**tsaD tRNA N6-adenosine threonylcarbamoyltransferase in Clostridioides difficile**

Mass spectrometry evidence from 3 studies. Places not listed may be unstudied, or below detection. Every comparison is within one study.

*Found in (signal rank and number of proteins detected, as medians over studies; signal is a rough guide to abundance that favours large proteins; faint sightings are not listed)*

- spores; rank 240 of 1100 (1 study)
- cultured cells; rank 1000 of 1700 (2 studies, 760 to 1200)
- cultured cells (Clostridioides difficile with Agathobacter rectalis); rank 1000 of 1700 (1 study)